## Ovis aries JEQ12_010433 – Phosphoglycerate kinase [A0A835ZQ49]

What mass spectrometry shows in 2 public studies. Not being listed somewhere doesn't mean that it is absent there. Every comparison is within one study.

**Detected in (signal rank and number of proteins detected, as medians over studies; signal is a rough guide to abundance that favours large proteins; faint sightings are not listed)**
- sperm  no. 6 of 580 (1 study)

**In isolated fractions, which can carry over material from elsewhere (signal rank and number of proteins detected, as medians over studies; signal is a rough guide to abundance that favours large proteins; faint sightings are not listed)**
- amniotic epithelial cells, culture medium  no. 420 of 2400 (1 study)
- amniotic epithelial cells, microvesicle-depleted culture medium  no. 530 of 2100 (1 study)